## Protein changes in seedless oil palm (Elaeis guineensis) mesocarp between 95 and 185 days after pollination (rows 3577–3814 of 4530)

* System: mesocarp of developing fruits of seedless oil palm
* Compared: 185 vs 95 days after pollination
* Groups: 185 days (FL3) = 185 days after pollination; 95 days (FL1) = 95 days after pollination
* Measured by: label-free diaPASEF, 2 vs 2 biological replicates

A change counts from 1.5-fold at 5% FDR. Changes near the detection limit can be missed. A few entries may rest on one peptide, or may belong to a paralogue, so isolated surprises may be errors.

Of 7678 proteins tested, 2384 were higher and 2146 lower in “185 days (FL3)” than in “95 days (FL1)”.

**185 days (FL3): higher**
Gene or accession	Description	Factor	Same direction in
ncbi_105045406	XP_010922013.1 peptide deformylase 1A, chloroplastic	1.8×	2/2
ncbi_105061523	XP_010943903.1 leucine carboxyl methyltransferase 1 homolog isoform X1	1.8×	2/2
ncbi_105053232	XP_010932627.1 DNA gyrase subunit B, chloroplastic/mitochondrial	1.8×	2/2
ncbi_105040096	XP_010914777.1 suppressor of mec-8 and unc-52 protein homolog 1	1.8×	2/2
ncbi_105060973	XP_010943184.1 COP9 signalosome complex subunit 4	1.8×	2/2
ncbi_105046041	XP_010922826.1 2,3-bisphosphoglycerate-independent phosphoglycerate mutase	1.8×	2/2
ncbi_105051730	XP_010930617.1 pyruvate kinase 1, cytosolic	1.8×	2/2
ncbi_105053993	XP_010933659.1 T-complex protein 1 subunit alpha isoform X1	1.8×	2/2
ncbi_105047916	XP_010925352.1 polyadenylate-binding protein 2	1.8×	2/2
ncbi_105056718	XP_010937328.1 probable lipoxygenase 6	1.8×	2/2
ncbi_105047005	XP_010924069.1 uncharacterized protein LOC105047005	1.8×	2/2
ncbi_105042927	XP_029120446.1 pentatricopeptide repeat-containing protein At2g15690, mitochondrial	1.8×	2/2
ncbi_105033038	XP_010905974.1 cell division protein FtsZ homolog 2-1, chloroplastic	1.8×	2/2
ncbi_105053008	XP_010932308.1 stromal 70 kDa heat shock-related protein, chloroplastic	1.8×	2/2
ncbi_105039101	XP_010913401.1 EH domain-containing protein 1	1.8×	2/2
ncbi_105045931	XP_010922676.1 regulatory-associated protein of TOR 1 isoform X1	1.8×	2/2
ncbi_105055136	XP_010935173.1 adenylate kinase isoenzyme 6 homolog	1.8×	2/2
ncbi_105034185	XP_010907542.1 guanosine nucleotide diphosphate dissociation inhibitor 2 isoform X1	1.8×	2/2
ncbi_105045720	XP_010922391.1 2-oxoglutarate dehydrogenase, mitochondrial	1.8×	2/2
ncbi_105060648	XP_010942740.1 26S proteasome non-ATPase regulatory subunit 13 homolog B	1.8×	2/2
ncbi_105034286	XP_010907672.1 uncharacterized protein LOC105034286 isoform X1	1.8×	2/2
ncbi_105044761	XP_010921063.1 uncharacterized protein LOC105044761	1.8×	2/2
ncbi_105043210	XP_010918975.1 uncharacterized protein LOC105043210 isoform X1	1.8×	2/2
ncbi_105035667	XP_010909643.1 26S proteasome non-ATPase regulatory subunit 12 homolog A	1.8×	2/2
ncbi_105045176	XP_010921650.1 LOW QUALITY PROTEIN: glyoxysomal fatty acid beta-oxidation multifunctional protein MFP-a-like	1.8×	2/2
ncbi_105055771	XP_010936050.1 alcohol dehydrogenase class-3	1.8×	2/2
ncbi_105040703	XP_019704835.1 spermine synthase isoform X1	1.8×	2/2
ncbi_105052872	XP_010932150.1 thioredoxin reductase NTRB	1.8×	2/2
ncbi_105057014	XP_029124183.1 ABC transporter B family member 25 isoform X1	1.8×	2/2
ncbi_105040601	XP_010915496.1 mitochondrial dicarboxylate/tricarboxylate transporter DTC	1.8×	2/2
ncbi_105044297	XP_029120120.1 uncharacterized protein LOC105044297 isoform X1	1.8×	2/2
ncbi_105043715	XP_010919681.1 LOW QUALITY PROTEIN: peptidyl-prolyl cis-trans isomerase FKBP20-2, chloroplastic	1.8×	2/2
ncbi_105051386	XP_010930109.1 lipoxygenase 6, chloroplastic isoform X1	1.8×	2/2
ncbi_105047024	XP_010924102.1 26S proteasome regulatory subunit S10B homolog B	1.8×	2/2
ncbi_105034116	XP_010907449.1 uncharacterized protein LOC105034116	1.8×	2/2
ncbi_105032647	XP_010905449.1 proteasome subunit beta type-5	1.8×	2/2
ncbi_105061324	XP_029116599.1 acyl-CoA-binding protein isoform X1	1.8×	2/2
ncbi_105050404	XP_010928705.1 mannosyl-oligosaccharide 1,2-alpha-mannosidase MNS1	1.8×	2/2
ncbi_105060935	XP_010943127.1 tuliposide A-converting enzyme 2, chloroplastic-like	1.8×	2/2
ncbi_105040401	XP_010915212.1 probable 3-hydroxyisobutyrate dehydrogenase-like 1, mitochondrial	1.8×	2/2
ncbi_105048026	XP_010925517.1 profilin-1	1.8×	2/2
ncbi_105032474	XP_010905232.2 tRNA pseudouridine synthase A	1.8×	2/2
ncbi_105054533	XP_010934370.1 phosphoglycerate mutase-like protein 1	1.8×	2/2
ncbi_105043595	XP_010919478.1 beta-fructofuranosidase 1	1.8×	2/2
ncbi_105042514	XP_010918072.1 uncharacterized protein LOC105042514	1.8×	2/2
ncbi_105054270	XP_010934067.2 LOW QUALITY PROTEIN: putative vesicle-associated membrane protein 726	1.8×	2/2
ncbi_105060306	XP_010942271.1 fasciclin-like arabinogalactan protein 2	1.8×	2/2
ncbi_105038672	XP_010912851.1 LOW QUALITY PROTEIN: 3-oxoacyl-[acyl-carrier-protein] reductase 4-like	1.8×	2/2
ncbi_105044153	XP_010920260.1 uncharacterized protein LOC105044153 isoform X1	1.8×	2/2
ncbi_105046898	XP_010923945.1 thiamine thiazole synthase, chloroplastic	1.8×	2/2
ncbi_105042580	XP_010918167.1 cleavage and polyadenylation specificity factor subunit 1 isoform X1	1.8×	2/2
ncbi_105044722	XP_010921011.1 ferritin-3, chloroplastic isoform X1	1.8×	2/2
ncbi_105047973	XP_010925439.1 transmembrane 9 superfamily member 7	1.8×	2/2
ncbi_105037013	XP_010911019.1 acyl transferase 5	1.8×	2/2
ncbi_105056954	XP_010937646.1 heat shock cognate 70 kDa protein 2	1.8×	2/2
ncbi_105038173	XP_010912190.1 PP2A regulatory subunit TAP46	1.8×	2/2
ncbi_105055991	XP_010936350.1 uncharacterized protein LOC105055991	1.8×	2/2
ncbi_105047065	XP_010924156.1 uncharacterized protein LOC105047065	1.8×	2/2
ncbi_105039577	XP_010914069.1 vacuolar protein sorting-associated protein 22 homolog 1	1.8×	2/2
ncbi_105054914	XP_019709562.1 uncharacterized protein LOC105054914	1.8×	2/2
ncbi_105061440	XP_010943783.1 protein ABHD11	1.8×	2/2
ncbi_105040572	XP_010915456.3 ras-related protein RABB1c	1.8×	2/2
ncbi_105057301	XP_019710460.1 uncharacterized protein LOC105057301	1.8×	2/2
ncbi_105044388	XP_010920566.1 oxysterol-binding protein-related protein 3C isoform X1	1.8×	2/2
ncbi_105041263	XP_029119252.1 LEAF RUST 10 DISEASE-RESISTANCE LOCUS RECEPTOR-LIKE PROTEIN KINASE-like 1.2 isoform X1	1.8×	2/2
ncbi_105061286	XP_010943628.1 probable mitochondrial-processing peptidase subunit beta, mitochondrial	1.8×	2/2
ncbi_105032221	XP_010904904.1 uncharacterized protein LOC105032221 isoform X1	1.8×	2/2
ncbi_105039830	XP_010914420.1 uncharacterized protein LOC105039830	1.8×	2/2
ncbi_105052908	XP_010932193.1 chaperone protein dnaJ 10 isoform X1	1.8×	2/2
ncbi_105038620	XP_010912785.1 uncharacterized protein LOC105038620	1.8×	2/2
ncbi_105037215	XP_029118139.1 uncharacterized protein LOC105037215, partial	1.8×	2/2
ncbi_105053375	XP_010932802.1 probable D-2-hydroxyglutarate dehydrogenase, mitochondrial isoform X1	1.8×	2/2
ncbi_105059076	XP_010940540.1 phosphatidylinositol 4-phosphate 5-kinase 9	1.8×	2/2
ncbi_105056287	XP_010936731.1 peroxisomal membrane protein PEX14	1.8×	2/2
ncbi_105054053	XP_010933744.1 CDPK-related kinase 3 isoform X1	1.8×	2/2
ncbi_105061022	XP_010943235.1 tropinone reductase-like 3	1.8×	2/2
ncbi_105032393	XP_019701840.1 selenium-binding protein 1 isoform X1	1.8×	2/2
ncbi_105032995	XP_010905911.1 universal stress protein PHOS32	1.8×	2/2
ncbi_105044366	XP_029120219.1 pumilio homolog 1 isoform X1	1.8×	2/2
ncbi_105033504	XP_010906644.1 actin-related protein 7 isoform X1	1.8×	2/2
ncbi_105044866	XP_010921213.1 ABC transporter B family member 25, mitochondrial	1.8×	2/2
ncbi_105038524	XP_019704329.1 immune-associated nucleotide-binding protein 9	1.8×	2/2
ncbi_105032740	XP_010905577.1 vacuolar protein sorting-associated protein 28 homolog 1	1.8×	2/2
ncbi_105056221	XP_029123718.1 ribose-phosphate pyrophosphokinase 4 isoform X1	1.8×	2/2
ncbi_105058743	XP_010940068.1 pantothenate kinase 2 isoform X1	1.8×	2/2
ncbi_105034148	XP_010907497.1 caffeoylshikimate esterase	1.8×	2/2
ncbi_105040690	XP_010915644.1 isocitrate dehydrogenase	1.8×	2/2
ncbi_105055252	XP_010935325.1 serine/threonine protein phosphatase 2A 57 kDa regulatory subunit B' beta isoform	1.8×	2/2
ncbi_105043409	XP_010919243.1 COP9 signalosome complex subunit 1	1.8×	2/2
ncbi_105036014	XP_010910049.1 uncharacterized protein RAB5IF homolog	1.8×	2/2
ncbi_105053624	XP_010933173.1 uncharacterized protein LOC105053624	1.8×	2/2
ncbi_105042247	XP_010917683.1 probable ubiquitin-conjugating enzyme E2 16	1.8×	2/2
ncbi_105032370	XP_029116838.1 WD repeat-containing protein 48 isoform X1	1.8×	2/2
ncbi_105051380	XP_010930088.1 ribulose-1,5 bisphosphate carboxylase/oxygenase large subunit N-methyltransferase, chloroplastic isoform X1	1.8×	2/2
ncbi_105057011	XP_010937739.1 E3 UFM1-protein ligase 1 homolog isoform X1	1.8×	2/2
ncbi_105035281	XP_010909100.1 glutathione S-transferase T1	1.8×	2/2
ncbi_105044565	XP_010920798.1 pyruvate decarboxylase 1	1.8×	2/2
ncbi_105054906	NP_001306842.1 catalase isozyme 2	1.8×	2/2
ncbi_105034433	XP_010907898.1 uncharacterized protein LOC105034433	1.8×	2/2
ncbi_105033666	XP_010906856.2 calcium-dependent protein kinase 26	1.8×	2/2
ncbi_105043170	XP_029119809.1 poly	1.8×	2/2
ncbi_105038429	XP_019704327.1 probable L-ascorbate peroxidase 6, chloroplastic/mitochondrial	1.8×	2/2
ncbi_105046915	XP_019706617.1 succinate dehydrogenase subunit 3-2, mitochondrial	1.8×	2/2
ncbi_105044929	XP_010921336.1 RGS1-HXK1-interacting protein 1	1.8×	2/2
ncbi_105052168	XP_010931190.1 delta-1-pyrroline-5-carboxylate synthase isoform X1	1.8×	2/2
ncbi_105038015	XP_010911987.1 RWD domain-containing protein 1 isoform X1	1.8×	2/2
ncbi_105061464	XP_010943818.1 sorting nexin 1 isoform X1	1.8×	2/2
ncbi_105041651	XP_010916923.1 thioredoxin domain-containing protein PLP3A	1.8×	2/2
ncbi_105043753	XP_010919741.1 GTP-binding protein YPTM2	1.8×	2/2
ncbi_105040050	XP_019704242.1 vacuolar protein sorting-associated protein 51 homolog	1.8×	2/2
ncbi_105048751	XP_010926491.1 protein SUPPRESSOR OF K(+) TRANSPORT GROWTH DEFECT 1	1.8×	2/2
ncbi_105045449	XP_010922028.1 UDP-glycosyltransferase 87A2	1.8×	2/2
ncbi_105058919	XP_010940300.1 uncharacterized protein At2g24330	1.8×	2/2
ncbi_105061480	XP_010943832.1 elongation factor Tu, mitochondrial	1.8×	2/2
ncbi_105053621	XP_010933168.1 sterol 3-beta-glucosyltransferase UGT80A2 isoform X1	1.8×	2/2
ncbi_105045796	XP_010922507.1 uncharacterized protein LOC105045796	1.8×	2/2
ncbi_105061457	XP_010943809.1 vesicle-associated membrane protein 714	1.8×	2/2
ncbi_105035620	XP_019703517.1 uncharacterized protein LOC105035620 isoform X1	1.8×	2/2
ncbi_105046744	XP_010923737.1 switch-associated protein 70 isoform X1	1.8×	2/2

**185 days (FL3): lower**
Id	Protein	Factor	Same direction in
ncbi_105059686	XP_010941393.1 NADH dehydrogenase [ubiquinone] 1 beta subcomplex subunit 2	1.8×	2/2
ncbi_105056648	XP_010937214.1 vacuolar protein sorting-associated protein 27 isoform X1	1.8×	2/2
ncbi_105049952	XP_010928065.1 heterogeneous nuclear ribonucleoprotein 1	1.8×	2/2
ncbi_105048261	XP_010925824.1 protein SGT1 homolog isoform X1	1.8×	2/2
ncbi_105057850	XP_010938857.1 histone H2AX	1.8×	2/2
ncbi_105039365	XP_010913808.1 glucan endo-1,3-beta-glucosidase 6	1.8×	2/2
ncbi_105058795	XP_010940146.1 LOW QUALITY PROTEIN: suppressor protein SRP40	1.8×	2/2
ncbi_105050303	XP_010928566.1 nucleobase-ascorbate transporter 6	1.8×	2/2
ncbi_105038007	XP_010911971.1 uncharacterized protein LOC105038007	1.8×	2/2
ncbi_105061246	XP_010943535.1 UBP1-associated protein 2C	1.8×	2/2
ncbi_105042167	XP_029119506.1 uncharacterized protein LOC105042167 isoform X3	1.8×	2/2
ncbi_105042492	XP_010918029.1 uncharacterized protein LOC105042492	1.8×	2/2
ncbi_105033206	XP_029117089.1 isoaspartyl peptidase/L-asparaginase 1 isoform X1	1.8×	2/2
ncbi_105036695	XP_010910742.2 serine carboxypeptidase II-3, partial	1.8×	2/2
ncbi_105050845	XP_019707972.1 zinc finger CCCH domain-containing protein 40	1.8×	2/2
ncbi_105039065	XP_010913351.1 triphosphate tunnel metalloenzyme 3	1.8×	2/2
ncbi_105060493	XP_010942530.1 protein DNA-DAMAGE INDUCIBLE 1	1.8×	2/2
ncbi_105057842	XP_010938849.1 uncharacterized protein LOC105057842	1.8×	2/2
ncbi_105040267	XP_010915026.1 46 kDa FK506-binding nuclear protein	1.8×	2/2
ncbi_105056124	XP_010936500.1 eukaryotic translation initiation factor 5A	1.8×	2/2
ncbi_105059524	XP_010941151.1 uncharacterized protein LOC105059524	1.8×	2/2
ncbi_105053179	XP_010932555.1 TNF receptor-associated factor homolog 1a isoform X1	1.8×	2/2
ncbi_105053352	XP_010932757.1 uncharacterized protein LOC105053352	1.8×	2/2
ncbi_105058720	XP_010940039.1 uncharacterized protein At4g28440 isoform X1	1.8×	2/2
ncbi_105058811	XP_010940165.1 glutaredoxin	1.8×	2/2
ncbi_105056773	XP_010937379.1 14-3-3-like protein B	1.8×	2/2
ncbi_105038505	XP_010912630.1 alcohol dehydrogenase 1	1.8×	2/2
ncbi_105043270	XP_010919055.1 pectinesterase inhibitor 9	1.8×	2/2
ncbi_105058958	XP_010940350.1 lysine-specific demethylase JMJ25	1.8×	2/2
ncbi_105060441	XP_010942437.1 peroxiredoxin-2F, mitochondrial	1.8×	2/2
ncbi_105037606	XP_010911547.1 LOW QUALITY PROTEIN: small nuclear ribonucleoprotein-associated protein B'-like, partial	1.8×	2/2
ncbi_105057592	XP_010938543.1 probable NAD kinase 1	1.8×	2/2
ncbi_109506396	XP_029123173.1 uncharacterized protein LOC109506396	1.8×	2/2
ncbi_105038217	XP_010912245.1 uncharacterized protein LOC105038217	1.8×	2/2
ncbi_105044716	XP_010921004.1 peptide-N4-(N-acetyl-beta-glucosaminyl)asparagine amidase A	1.8×	2/2
ncbi_105047161	XP_010924271.1 iron-sulfur cluster assembly protein 1	1.8×	2/2
ncbi_105045277	XP_010921807.1 uncharacterized protein LOC105045277 isoform X1	1.8×	2/2
ncbi_105044971	XP_010921395.1 pentatricopeptide repeat-containing protein At1g13040, mitochondrial	1.8×	2/2
ncbi_105038416	XP_010912528.1 nifU-like protein 2, chloroplastic	1.8×	2/2
ncbi_105042282	XP_010917720.1 YTH domain-containing protein ECT4 isoform X1	1.8×	2/2
ncbi_105042309	XP_010917762.1 tRNA (guanine-N(7)-)-methyltransferase non-catalytic subunit wdr4 isoform X1	1.8×	2/2
ncbi_105059168	XP_010940695.1 ribokinase	1.8×	2/2
ncbi_105055094	XP_010935109.1 1-Cys peroxiredoxin	1.8×	2/2
ncbi_105040510	XP_010915366.1 leucine-rich repeat extensin-like protein 4	1.8×	2/2
ncbi_105056813	XP_010937435.1 LRR receptor kinase SERK2 isoform X1	1.8×	2/2
ncbi_105046296	XP_010923154.1 proliferating cell nuclear antigen	1.8×	2/2
ncbi_105039262	XP_010913656.1 histone H4	1.8×	2/2
ncbi_105038680	XP_010912859.1 glucose-6-phosphate 1-dehydrogenase, cytoplasmic isoform isoform X1	1.8×	2/2
ncbi_105046292	XP_010923146.1 uncharacterized protein LOC105046292	1.8×	2/2
ncbi_105044023	XP_010920097.1 probable aquaporin PIP2-6	1.8×	2/2
ncbi_105045484	XP_010922081.1 peptidyl-prolyl cis-trans isomerase CYP22 isoform X1	1.8×	2/2
ncbi_105046209	XP_010923028.1 uncharacterized protein LOC105046209	1.8×	2/2
ncbi_105061504	XP_010943867.1 novel plant SNARE 13	1.8×	2/2
ncbi_105032030	XP_010904666.1 equilibrative nucleotide transporter 3	1.8×	2/2
ncbi_105032552	XP_010905321.1 LOW QUALITY PROTEIN: ubinuclein-1-like	1.8×	2/2
ncbi_105040172	XP_010914880.1 uncharacterized protein At2g34160	1.8×	2/2
ncbi_105046062	XP_010922857.1 craniofacial development protein 1	1.8×	2/2
ncbi_105044848	XP_010921185.1 thioredoxin H4-1	1.8×	2/2
ncbi_105044338	XP_010920495.1 putative receptor protein kinase ZmPK1	1.8×	2/2
ncbi_105056894	XP_010937564.1 uncharacterized protein LOC105056894	1.8×	2/2
ncbi_105052824	XP_010932064.1 grpE protein homolog 2, mitochondrial	1.8×	2/2
ncbi_105042206	XP_010917630.2 calmodulin	1.8×	2/2
ncbi_105040763	XP_010915746.1 50S ribosomal protein L21, chloroplastic	1.8×	2/2
ncbi_105056579	XP_010937121.1 protease Do-like 8, chloroplastic isoform X1	1.8×	2/2
ncbi_105039476	XP_029118662.1 zinc finger A20 and AN1 domain-containing stress-associated protein 8	1.8×	2/2
ncbi_105037033	XP_019703295.1 DEAD-box ATP-dependent RNA helicase 37	1.8×	2/2
ncbi_105044376	XP_010920542.2 actin-related protein 5 isoform X1	1.8×	2/2
ncbi_105055048	XP_010935048.1 transcription initiation factor IIB	1.8×	2/2
ncbi_105051980	XP_010930949.1 5-formyltetrahydrofolate cyclo-ligase-like protein COG0212	1.8×	2/2
ncbi_105034454	XP_010907934.1 60S ribosomal protein L10a	1.8×	2/2
ncbi_105039847	XP_019703928.1 translationally-controlled tumor protein homolog	1.8×	2/2
ncbi_105048223	XP_010925768.1 uncharacterized protein LOC105048223 isoform X1	1.8×	2/2
ncbi_105036320	XP_010910392.1 subtilisin-like protease SBT3.17	1.8×	2/2
ncbi_105034017	XP_010907348.1 R3H domain-containing protein 4 isoform X1	1.8×	2/2
ncbi_105057687	NP_001306845.1 elongation factor 1-beta-like	1.8×	2/2
ncbi_105053832	XP_010933439.1 NADH dehydrogenase [ubiquinone] 1 beta subcomplex subunit 10-B	1.8×	2/2
ncbi_105056182	XP_010936595.1 enoyl-[acyl-carrier-protein] reductase, mitochondrial	1.8×	2/2
ncbi_105043793	XP_010919797.1 nucleolin isoform X1	1.8×	2/2
ncbi_105040024	XP_010914699.1 protein MODIFIER OF SNC1 1	1.8×	2/2
ncbi_105056494	XP_010937014.1 glutamate decarboxylase 1	1.8×	2/2
ncbi_105049970	XP_010928109.1 uncharacterized protein LOC105049970	1.8×	2/2
ncbi_105047490	XP_010924730.1 uncharacterized protein LOC105047490	1.8×	2/2
ncbi_105054825	XP_029123354.1 pre-mRNA cleavage factor Im 25 kDa subunit 2	1.8×	2/2
ncbi_105033229	XP_010906237.1 protein PAM68, chloroplastic	1.8×	2/2
ncbi_105054604	XP_010934462.1 plant UBX domain-containing protein 8 isoform X1	1.8×	2/2
ncbi_105042827	XP_010918470.1 uncharacterized protein LOC105042827	1.8×	2/2
ncbi_105039367	XP_010913809.1 probable protein phosphatase 2C 44	1.8×	2/2
ncbi_105038589	XP_010912740.1 cytochrome B5	1.8×	2/2
ncbi_105049427	XP_010927364.1 proteasome subunit alpha type-4	1.8×	2/2
ncbi_105040477	XP_010915325.1 uncharacterized protein LOC105040477	1.8×	2/2
ncbi_105044683	XP_010920976.1 protein MODIFIER OF SNC1 11	1.8×	2/2
ncbi_105060157	XP_010942070.1 uncharacterized protein LOC105060157	1.8×	2/2
ncbi_105036729	XP_010910769.1 yrdC domain-containing protein, mitochondrial	1.8×	2/2
ncbi_105059867	XP_010941651.1 glycine cleavage system H protein 2, mitochondrial	1.8×	2/2
ncbi_105044496	XP_010920723.1 glutelin type-D 1	1.8×	2/2
ncbi_105046840	XP_010923878.1 methionine aminopeptidase 1B, chloroplastic	1.8×	2/2
ncbi_105046516	XP_010923421.1 40S ribosomal protein S2-3	1.8×	2/2
ncbi_105036688	XP_019701583.1 protein CHAPERONE-LIKE PROTEIN OF POR1, chloroplastic	1.8×	2/2
ncbi_105038308	XP_010912374.1 NDR1/HIN1-like protein 1	1.8×	2/2
ncbi_105053203	XP_010932587.1 TPR repeat-containing thioredoxin TDX isoform X1	1.8×	2/2
ncbi_105054779	XP_010934671.1 putative transferase At4g12130, mitochondrial	1.8×	2/2
ncbi_105042890	XP_010918555.1 probable phospholipid hydroperoxide glutathione peroxidase	1.8×	2/2
ncbi_105057275	XP_010938142.1 MKI67 FHA domain-interacting nucleolar phosphoprotein	1.8×	2/2
ncbi_105057021	XP_010937753.1 uncharacterized protein LOC105057021 isoform X1	1.7×	2/2
ncbi_105049811	XP_010927876.2 squamous cell carcinoma antigen recognized by T-cells 3	1.7×	2/2
ncbi_105043607	XP_010919499.1 adenine phosphoribosyltransferase 1	1.7×	2/2
ncbi_105046730	XP_029120861.1 protein ETHYLENE-INSENSITIVE 2 isoform X1	1.7×	2/2
ncbi_105048974	XP_010926795.1 uncharacterized protein LOC105048974	1.7×	2/2
ncbi_105043958	XP_010919994.1 14-3-3-like protein D isoform X1	1.7×	2/2
ncbi_105032660	XP_029116923.1 serine/arginine-rich splicing factor SR34A isoform X1	1.7×	2/2
ncbi_105041667	XP_010916945.2 probable inactive receptor kinase At5g10020	1.7×	2/2
ncbi_105051476	XP_010930249.1 putative RNA-binding protein Luc7-like 2 isoform X1	1.7×	2/2
ncbi_105049260	XP_010927156.1 SUMO-conjugating enzyme SCE1	1.7×	2/2
ncbi_105045462	XP_010922051.1 10 kDa chaperonin, mitochondrial	1.7×	2/2
ncbi_105045750	XP_010922435.1 60S ribosomal protein L35	1.7×	2/2
ncbi_105047699	XP_010925050.1 uncharacterized protein LOC105047699 isoform X1	1.7×	2/2
ncbi_105047309	XP_010924485.1 probable serine acetyltransferase 1	1.7×	2/2
ncbi_105054433	XP_010934236.1 mitochondrial import receptor subunit TOM9-2	1.7×	2/2
ncbi_105043631	XP_010919545.1 ATP-dependent zinc metalloprotease FTSH 2, chloroplastic	1.7×	2/2